**Proteins in intestinal fluid from rats with mild colitis [1-239 of 479]**

Intestinal fluid was collected from male rats with mild colitis and its proteins were profiled by label-free mass spectrometry. The study used such fluid to understand which proteins from the inflamed gut lumen coat orally delivered nanoparticles, forming a disease-specific protein corona that influences uptake by colon macrophages.

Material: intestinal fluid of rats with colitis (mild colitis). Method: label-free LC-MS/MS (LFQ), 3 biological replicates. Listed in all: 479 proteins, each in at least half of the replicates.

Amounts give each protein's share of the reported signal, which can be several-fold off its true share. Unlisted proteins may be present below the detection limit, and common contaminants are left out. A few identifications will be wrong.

1. Amy2a3 Alpha-amylase: 62000 ppm
2. Si Sucrase-isomaltase, intestinal: 41000 ppm
3. Prss1 Serine protease 1: 38000 ppm
4. Ctrb1 chymotrypsin: 34000 ppm
5. Mgam Sucrase-isomaltase, intestinal: 33000 ppm
6. Cela2a Chymotrypsin-like elastase family member 2A: 27000 ppm
7. Fcgbp Mucin-2: 26000 ppm
8. Cela3b Chymotrypsin like elastase 3B: 23000 ppm
9. Sod1 Superoxide dismutase [Cu-Zn]: 23000 ppm
10. Pepd Xaa-Pro dipeptidase: 20000 ppm
11. Cpa1 Carboxypeptidase A1: 17000 ppm
12. Reg1 Lithostathine: 17000 ppm
13. Ighm Immunoglobulin heavy constant epsilon: 15000 ppm
14. Amy1 Alpha-amylase: 15000 ppm
15. AABR07060872.1 Ig kappa chain C region, B allele: 14000 ppm
16. Serpina1 Alpha-1-antiproteinase: 14000 ppm
17. Anpep Aminopeptidase: 13000 ppm
18. Cuta Protein CutA: 12000 ppm
19. Prss3b Cationic trypsin-3: 11000 ppm
20. Ttr Transthyretin: 10000 ppm
21. Cdh1 Cadherin-1: 10000 ppm
22. Cpa2 Carboxypeptidase A4: 10000 ppm
23. Nme1 Nucleoside diphosphate kinase: 9100 ppm
24. Ptprh Receptor-type tyrosine-protein phosphatase H: 9000 ppm
25. Xdh Xanthine dehydrogenase/oxidase: 8900 ppm
26. Ctrc Chymotrypsin-C: 8900 ppm
27. Alpi Alkaline phosphatase: 8300 ppm
28. Lgals4 Galectin: 7700 ppm
29. ENSRNOG00000063148 Ig-like domain-containing protein: 7600 ppm
30. Ada Adenosine deaminase: 7500 ppm
31. Klk1b3 tissue kallikrein: 6800 ppm
32. Naaladl1 Aminopeptidase NAALADL1: 6800 ppm
33. Dlst Dihydrolipoamide acetyltransferase component of pyruvate dehydrogenase complex: 6700 ppm
34. Tff3 Trefoil factor 3: 6600 ppm
35. A0ABK0LQN3 Ig-like domain-containing protein: 6500 ppm
36. Tpi1 Triosephosphate isomerase: 6300 ppm
37. Fth1-ps5 Ferritin: 6200 ppm
38. Mep1a Meprin A subunit: 6200 ppm
39. Clca1 Calcium-activated chloride channel regulator 1: 6100 ppm
40. Akp3 Alkaline phosphatase: 6100 ppm
41. Jchain Joining chain of multimeric IgA and IgM: 6100 ppm
42. Lap3 Cytosol aminopeptidase: 6100 ppm
43. Muc2 Mucin-2: 5700 ppm
44. Lct Lactase/phlorizin hydrolase: 5700 ppm
45. Cdhr2 Cadherin-related family member 2: 5600 ppm
46. Obp3 Alpha-2u globulin PGCL4: 5600 ppm
47. LOC102554637 trypsin: 5300 ppm
48. Mep1b Meprin A subunit: 5200 ppm
49. Pla2g1b Phospholipase A2: 5200 ppm
50. Enpp3 Ectonucleotide pyrophosphatase/phosphodiesterase family member 3: 5000 ppm
51. Serpina3n Serine protease inhibitor A3N: 5000 ppm
52. Clca4 Chloride channel accessory 4: 4900 ppm
53. Asah2 Neutral ceramidase: 4800 ppm
54. Sod2 Superoxide dismutase [Mn], mitochondrial: 4700 ppm
55. Serpinb1a Leukocyte elastase inhibitor A: 4600 ppm
56. Serpinb6a Serpin B6: 4500 ppm
57. Ubc Polyubiquitin-C: 4500 ppm
58. Prss3 trypsin: 4400 ppm
59. Cdhr5 Cadherin-related family member 5: 4400 ppm
60. ENSRNOG00000064589 Ig-like domain-containing protein: 4200 ppm
61. Ace2 Angiotensin-converting enzyme 2: 4100 ppm
62. Lypd8l2 LY6/PLAUR domain containing 8 like 2: 4000 ppm
63. Cpb1 Carboxypeptidase B: 4000 ppm
64. Ctsc Dipeptidyl peptidase 1: 4000 ppm
65. Apeh Acylamino-acid-releasing enzyme: 3900 ppm
66. Serpina3l Serpin family A member 3N: 3900 ppm
67. Enpep Aminopeptidase: 3700 ppm
68. Ctss Cathepsin S: 3700 ppm
69. Ace Angiotensin-converting enzyme: 3600 ppm
70. Flnb Filamin B: 3500 ppm
71. Gpa33 Glycoprotein A33: 3500 ppm
72. ENSRNOG00000068381 Ig-like domain-containing protein: 3500 ppm
73. Npm1 Nucleophosmin: 3500 ppm
74. Dpp4 Dipeptidyl peptidase 4: 3400 ppm
75. Mme Neprilysin: 3400 ppm
76. Pigr Polymeric immunoglobulin receptor: 3200 ppm
77. A0ABK0L975 Ig-like domain-containing protein: 3100 ppm
78. Chia chitinase: 3000 ppm
79. Mug1 Murinoglobulin-1: 3000 ppm
80. Ceacam1 Carcinoembryonic antigen-related cell adhesion molecule 1: 2900 ppm
81. Gp2 Pancreatic secretory granule membrane major glycoprotein GP2: 2800 ppm
82. Plb1 Phospholipase B1, membrane-associated: 2800 ppm
83. Cpped1 Serine/threonine-protein phosphatase CPPED1: 2600 ppm
84. Cuzd1 CUB and zona pellucida-like domain-containing protein 1: 2600 ppm
85. Acy1 N-acyl-aliphatic-L-amino acid amidohydrolase: 2600 ppm
86. Ckmt1 Creatine kinase U-type, mitochondrial: 2400 ppm
87. Fcgbpl1 Mucin-2: 2400 ppm
88. Dpp3 Dipeptidyl peptidase 3: 2400 ppm
89. Fahd1 Oxaloacetate tautomerase FAHD1, mitochondrial: 2300 ppm
90. Tmprss15 Transmembrane serine protease 15: 2300 ppm
91. Muc5b Mucin-2: 2200 ppm
92. Dnpep Aspartyl aminopeptidase: 2200 ppm
93. Zg16 Zymogen granule membrane protein 16: 2200 ppm
94. Cyb5b Cytochrome b5 type B: 2200 ppm
95. Lamp1 Lysosome-associated membrane glycoprotein 1: 2200 ppm
96. Got1 Aspartate aminotransferase: 2100 ppm
97. Dmbt1 Deleted in malignant brain tumors 1 protein: 2100 ppm
98. Lxn Latexin: 2100 ppm
99. Pnlip Triacylglycerol lipase: 2000 ppm
100. Txnrd1 Thioredoxin reductase 1, cytoplasmic: 2000 ppm
101. A0ABK0LH71 Ig-like domain-containing protein: 2000 ppm
102. A0ABK0M0F4 Ig-like domain-containing protein: 2000 ppm
103. Blmh Bleomycin hydrolase: 1900 ppm
104. Dpep1 Dipeptidase 1: 1900 ppm
105. Psap Prosaposin: 1900 ppm
106. Lgals3bp Galectin-3-binding protein: 1800 ppm
107. ENSRNOG00000065855 Ig-like domain-containing protein: 1800 ppm
108. Aldh3a2 Aldehyde dehydrogenase: 1800 ppm
109. ENSRNOG00000067079 Ig-like domain-containing protein: 1800 ppm
110. Ggh Gamma-glutamyl hydrolase: 1800 ppm
111. Prss2 Anionic trypsin-2: 1700 ppm
112. Ftl1 Ferritin light chain 1: 1700 ppm
113. Uba1 Ubiquitin-like modifier-activating enzyme 1: 1700 ppm
114. Serpina3k Serine protease inhibitor A3K: 1700 ppm
115. Anxa11 Annexin: 1700 ppm
116. Crp C-reactive protein: 1700 ppm
117. Slc15a1 Solute carrier family 15 member 1: 1600 ppm
118. Pm20d1 N-fatty-acyl-amino acid synthase/hydrolase PM20D1: 1600 ppm
119. ENSRNOG00000064490 Immunoglobulin V-set domain-containing protein: 1600 ppm
120. A1m Alpha-1-macroglobulin: 1600 ppm
121. Selenbp1 Methanethiol oxidase: 1500 ppm
122. Paepl1 Lipocalin/cytosolic fatty-acid binding domain-containing protein: 1500 ppm
123. Pnliprp2 Pancreatic lipase-related protein 2: 1400 ppm
124. Xpnpep1 Xaa-Pro aminopeptidase 1: 1400 ppm
125. A0ABK0L0G0 Ig-like domain-containing protein: 1400 ppm
126. Apcs Serum amyloid P-component: 1400 ppm
127. A0ABK0LW85 Ig-like domain-containing protein: 1400 ppm
128. ENSRNOG00000062915 Ig-like domain-containing protein: 1400 ppm
129. Cstb Cystatin-B: 1400 ppm
130. Ctsb Cathepsin B: 1400 ppm
131. Gla Alpha-galactosidase: 1300 ppm
132. Camk2d calcium/calmodulin-dependent protein kinase: 1300 ppm
133. A0ABK0M5D6 Ig-like domain-containing protein: 1300 ppm
134. Glb1 Beta-galactosidase: 1300 ppm
135. Nme2 Nucleoside diphosphate kinase B: 1300 ppm
136. Clps Colipase: 1200 ppm
137. Serpina3c Serine (or cysteine) proteinase inhibitor, clade A, member 3C: 1200 ppm
138. Car6 Carbonic anhydrase: 1200 ppm
139. ENSRNOG00000070816 Ig-like domain-containing protein: 1100 ppm
140. ENSRNOG00000066380 Ig-like domain-containing protein: 1100 ppm
141. Enpp7 Ectonucleotide pyrophosphatase/phosphodiesterase family member 7: 1100 ppm
142. Ifi30 Gamma-interferon-inducible lysosomal thiol reductase: 1100 ppm
143. Ces2j Carboxylic ester hydrolase: 1100 ppm
144. A0ABK0L871 Ig-like domain-containing protein: 1100 ppm
145. Serpinc1 Antithrombin-III: 1100 ppm
146. Klk1c6 tissue kallikrein: 1100 ppm
147. Susd2 Sushi domain containing 2: 1100 ppm
148. Nutf2 Nuclear transport factor 2: 1100 ppm
149. Cap1 Adenylyl cyclase-associated protein: 1000 ppm
150. Bche Carboxylic ester hydrolase: 1000 ppm
151. Fam151a Protein FAM151A: 990 ppm
152. A0ABK0LZ48 Ig-like domain-containing protein: 980 ppm
153. Serpinb9 Serpin family B member 9: 980 ppm
154. A0ABK0LI92 Ig-like domain-containing protein: 980 ppm
155. RT1-Ba MHC class II antigen: 970 ppm
156. Lgals9 Galectin: 970 ppm
157. Zcwpw1 Zinc finger CW-type and PWWP domain containing 1: 970 ppm
158. A0ABK0M4I6 Ig-like domain-containing protein: 960 ppm
159. ENSRNOG00000071026 Ig-like domain-containing protein: 940 ppm
160. LOC120100610 Alpha-amylase: 930 ppm
161. Lypd8 Ly6/Plaur domain containing 8: 920 ppm
162. Plbd1 Phospholipase B-like 1: 880 ppm
163. Mgam2 Maltase-glucoamylase 2: 870 ppm
164. RT1-Bb Rano class II histocompatibility antigen, B-1 beta chain: 860 ppm
165. Mdh2 Malate dehydrogenase: 860 ppm
166. Anxa7 Annexin: 850 ppm
167. Npc2 NPC intracellular cholesterol transporter 2: 830 ppm
168. AABR07065782.1 Ig-like domain-containing protein: 810 ppm
169. ENSRNOG00000066406 Ig-like domain-containing protein: 810 ppm
170. A0ABK0L6V6 Ig-like domain-containing protein: 800 ppm
171. Cpox coproporphyrinogen oxidase: 800 ppm
172. A0ABK0LEA9 Ig-like domain-containing protein: 770 ppm
173. Cela1 Chymotrypsin-like elastase family member 1: 760 ppm
174. Xpnpep2 Xaa-Pro aminopeptidase 2: 760 ppm
175. Cpq Carboxypeptidase Q: 760 ppm
176. Pdxk Pyridoxal kinase: 740 ppm
177. Serpinf2 Serpin family F member 2: 730 ppm
178. A0ABK0M7I4 Ig-like domain-containing protein: 720 ppm
179. Treh Trehalase: 700 ppm
180. ENSRNOG00000069480 Ig-like domain-containing protein: 700 ppm
181. Taldo1 Transaldolase: 690 ppm
182. Dpp7 Dipeptidyl peptidase 2: 680 ppm
183. Hspa5 78 kDa glucose-regulated protein: 680 ppm
184. Cblif Cobalamin binding intrinsic factor: 670 ppm
185. Fahd2a Fumarylacetoacetate hydrolase domain-containing protein 2: 670 ppm
186. Fuca1 Tissue alpha-L-fucosidase: 650 ppm
187. Isyna1 Inositol-3-phosphate synthase 1: 640 ppm
188. Slc3a1 Amino acid transporter heavy chain SLC3A1: 630 ppm
189. ENSRNOG00000064930 Ig-like domain-containing protein: 630 ppm
190. Alb Albumin: 630 ppm
191. Ceacam18 CEA cell adhesion molecule 18: 620 ppm
192. C3 Complement C3: 620 ppm
193. Cdh17 Cadherin-17: 620 ppm
194. Ctsa Carboxypeptidase: 610 ppm
195. Dlat Dihydrolipoyllysine-residue acetyltransferase component of pyruvate dehydrogenase complex, mitochondrial: 610 ppm
196. Pnliprp1 Triacylglycerol lipase: 600 ppm
197. Cth Cystathionine gamma-lyase: 600 ppm
198. F11r Junctional adhesion molecule A: 600 ppm
199. St14 Suppressor of tumorigenicity 14 protein homolog: 600 ppm
200. Smpdl3b Acid sphingomyelinase-like phosphodiesterase: 590 ppm
201. Acy3 N-acyl-aromatic-L-amino acid amidohydrolase (carboxylate-forming): 590 ppm
202. Cndp2 Cytosolic non-specific dipeptidase: 590 ppm
203. Hexb Beta-hexosaminidase: 580 ppm
204. Vdac2 Voltage-dependent anion-selective channel protein 2: 580 ppm
205. Apbh Androgen-binding protein: 580 ppm
206. A0ABK0LMD1 Ig-like domain-containing protein: 570 ppm
207. S100a9 Protein S100-A9: 570 ppm
208. Naga Alpha-N-acetylgalactosaminidase: 570 ppm
209. Pcsk5 Proprotein convertase subtilisin/kexin type 5: 570 ppm
210. Ppt1 Palmitoyl-protein thioesterase 1: 560 ppm
211. Scgb2a2 Secretoglobin family 2A member 2: 560 ppm
212. Hspe1 10 kDa heat shock protein, mitochondrial: 560 ppm
213. Cd36 Platelet glycoprotein 4: 560 ppm
214. A0ABK0M2P2 Ig-like domain-containing protein: 550 ppm
215. Ggt1 Glutathione hydrolase 1 proenzyme: 550 ppm
216. Prss2l1 trypsin: 540 ppm
217. Mptx1 Mucosal pentraxin: 530 ppm
218. S100a8 Protein S100-A8: 510 ppm
219. Lgals3 Galectin: 510 ppm
220. Cd82 Tetraspanin: 500 ppm
221. ENSRNOG00000065406 Ig-like domain-containing protein: 500 ppm
222. Gsr Glutathione reductase: 480 ppm
223. Gzma Granzyme A: 480 ppm
224. AABR07065814.2 Ig-like domain-containing protein: 480 ppm
225. ENSRNOG00000064061 Ig-like domain-containing protein: 470 ppm
226. RT1-Da Histocompatibility 2, class II antigen E alpha: 470 ppm
227. Fbxo6 F-box only protein 6: 470 ppm
228. Pts 6-pyruvoyl tetrahydrobiopterin synthase: 460 ppm
229. Aga N(4)-(Beta-N-acetylglucosaminyl)-L-asparaginase: 460 ppm
230. A0ABK0LGP7 Ig-like domain-containing protein: 450 ppm
231. P81827 Urinary protein 1: 450 ppm
232. Akr1b1 Aldo-keto reductase family 1 member B1: 450 ppm
233. Eef1d Elongation factor 1-delta: 440 ppm
234. Ctbs Di-N-acetylchitobiase: 440 ppm
235. ENSRNOG00000070134 Ig-like domain-containing protein: 430 ppm
236. Lcp1 Lymphocyte cytosolic protein 1: 430 ppm
237. Zzef1 Zinc finger ZZ-type and EF-hand domain containing 1: 420 ppm
238. Gns N-acetylglucosamine-6-sulfatase: 420 ppm
239. Prdx4 thioredoxin-dependent peroxiredoxin: 420 ppm

The most abundant proteins are pancreatic digestive enzymes (amylase, trypsin, chymotrypsin, elastases, carboxypeptidases, phospholipase A2) and brush-border hydrolases shed from the epithelium, such as sucrase-isomaltase, aminopeptidase N, lactase, alkaline phosphatases and meprin. Goblet-cell mucus components (Muc2, Fcgbp, Tff3, Clca1) and secretory immunoglobulins with J chain are also prominent, as expected for gut luminal contents. Values are spectral counts normalised to molecular weight and expressed as a percentage of all detected protein, so they are relative shares, not absolute amounts. Some protein descriptions are inherited from database annotations and do not match their gene symbols; Fcgbp, for instance, is the IgGFc-binding protein and not mucin-2.